PE P-18:0_14:1

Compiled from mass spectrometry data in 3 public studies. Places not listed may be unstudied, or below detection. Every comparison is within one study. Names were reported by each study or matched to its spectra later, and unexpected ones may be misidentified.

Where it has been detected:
MCF-7 cells (Homo sapiens)  1 study
A549 cells (Homo sapiens)  1 study

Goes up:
bone marrow-derived macrophages from male C57BL/6J mice; TLR7 ligand (48 h) vs untreated: quantified only in TLR7 (n=4)
bone marrow-derived macrophages from male C57BL/6J mice; TLR9 ligand (48 h) vs untreated: quantified only in TLR9 (n=4)
bone marrow-derived macrophages differentiated in culture from C57BL/6J mice; TLR7 ligand (48 h) vs untreated: quantified only in TLR7 48 h (n=4)
bone marrow-derived macrophages differentiated in culture from C57BL/6J mice; TLR9 ligand (48 h) vs untreated: quantified only in TLR9 48 h (n=4)
bone marrow-derived macrophages from C57BL/6J mice; TLR2 ligand (48 h) vs untreated: quantified only in WT TLR2 (n=4)
bone marrow-derived macrophages from C57BL/6J mice; TLR9 ligand (48 h) vs untreated: quantified only in WT TLR9 (n=4)